Title: Equus caballus CTNNB1, Catenin beta-1 [ENSECAP00000005466]

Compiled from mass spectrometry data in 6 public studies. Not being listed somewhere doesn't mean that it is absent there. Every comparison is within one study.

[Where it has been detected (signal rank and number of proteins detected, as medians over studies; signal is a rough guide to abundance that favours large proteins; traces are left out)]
* left ventricle | #470 of 4500 (1 study)
* myofibroblasts | #500 of 3200 (1 study)
* right ventricle | #660 of 4600 (1 study)
* left atrium | #760 of 4500 (1 study)
* endometrium | #770 of 2000 (1 study)
* dental pulp | #560 of 880 (1 study)
* right atrium | #1400 of 3900 (2 studies, 910 to 1900)
* deep digital flexor tendon | #2000 of 3900 (1 study)
* common digital extensor tendon | #2000 of 3800 (1 study)
* superficial digital flexor tendon | #2300 of 4600 (1 study)